Caenorhabditis elegans Sulfhydryl oxidase (CELE_F35G2.1)

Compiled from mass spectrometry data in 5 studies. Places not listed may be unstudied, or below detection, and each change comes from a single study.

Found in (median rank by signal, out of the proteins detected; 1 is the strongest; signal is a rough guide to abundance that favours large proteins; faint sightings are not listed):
• whole animal [#3200 of 6000 (1 study)]
• young adult [#3600 of 5400 (1 study)]

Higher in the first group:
• adult day 10 vs adult day 5, in single whole adult Caenorhabditis elegans worms: quantified only in Day 10 (n=10)
• adult day 12 vs adult day 2, both control RNAi, in whole adult Caenorhabditis elegans worms fed E. coli HT115: 3x (n=5)
• 200 µg/mL silica nanoparticles vs water mock control, in whole 4-day-old adult Caenorhabditis elegans EG1285 unc-47p::GFP GABAergic reporter worms: 1.8x (n=6)